**anx11 – Annexin, Salmo salar**

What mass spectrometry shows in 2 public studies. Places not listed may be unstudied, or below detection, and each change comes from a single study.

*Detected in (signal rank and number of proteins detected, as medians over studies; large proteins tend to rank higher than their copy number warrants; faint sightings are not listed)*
• pituitary gland; no. 400 of 9400 (1 study)
• skin mucus; no. 200 of 860 (1 study)
• telencephalon; no. 2000 of 9700 (1 study)
• optic tectum; no. 2400 of 9400 (1 study)
• cerebellum; no. 2500 of 9300 (1 study)
• medulla oblongata; no. 2500 of 9100 (1 study)